**PP_1726 – ABC transporter, periplasmic binding protein in Pseudomonas putida**

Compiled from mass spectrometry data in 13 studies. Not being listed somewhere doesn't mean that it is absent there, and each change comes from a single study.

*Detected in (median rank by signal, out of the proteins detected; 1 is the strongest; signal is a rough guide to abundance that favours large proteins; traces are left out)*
cultured cells; rank 400 of 2100 (12 studies, middle half 340 to 460)

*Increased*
fleQ deletion vs parent strain — engineered Pseudomonas putida KT2440 strain 2162 cells — 1.5-fold (n=4)
acetate vs glucose as carbon source — Pseudomonas putida KT2440 wild-type strain cultures — 4.5-fold (n=3)
CRISPRi PP_0368+PP_0528+PP_0812 vs control strain — Pseudomonas putida KT2440 CRISPRi strains engineered for isoprenol production — 1.5-fold (n=3)
CRISPRi PP_0751+PP_4191 vs control strain — Pseudomonas putida KT2440 CRISPRi strains engineered for isoprenol production — 1.5-fold (n=3)
CRISPRi PP_0813+PP_0814+PP_0815 vs control strain — Pseudomonas putida KT2440 CRISPRi strains engineered for isoprenol production — 1.5-fold (n=3)

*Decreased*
L-malate added to D-alanine vs D-alanine alone — engineered Pseudomonas putida KT2440 strain grown in M9 minimal medium — 3.6-fold (n=3)
isoprenol vs no isoprenol — Pseudomonas putida KT2440 strain HGL0496 cultured in M9 glucose medium — 2.1-fold (n=3)
isoprenol vs no isoprenol — Pseudomonas putida KT2440 strain HGL0500 cultured in M9 glucose medium — 3.3-fold (n=3)
isoprenol vs no isoprenol — Pseudomonas putida KT2440 strain HGL0640 cultured in M9 glucose medium — 6.4-fold (n=3)
glucose with acetate vs glucose alone — Pseudomonas putida KT2440 wild-type strain cultures — 3.3-fold (n=3)
48 h vs 8 h in deepwell plates — Pseudomonas putida KT2440 engineered strain 2595 — 8.7-fold (n=3)
0.5 uM PQQ vs DMSO, start-phase culture — Pseudomonas putida KT2440 cells — 1.7-fold (n=4)
50 uM PQQ vs DMSO, start-phase culture — Pseudomonas putida KT2440 cells — 4-fold (n=4)
acetate-evolved clone vs parental strain, both grown in 100 mM acetate — genome-reduced Pseudomonas putida KT2440 SEM1.4 cells grown on acetate minimal medium — quantified only in Parental (n=4)
gacA E197K and fabB L77P double mutant vs parental strain, both grown in 100 mM acetate — genome-reduced Pseudomonas putida KT2440 SEM1.4 cells grown on acetate minimal medium — quantified only in Parental (n=4)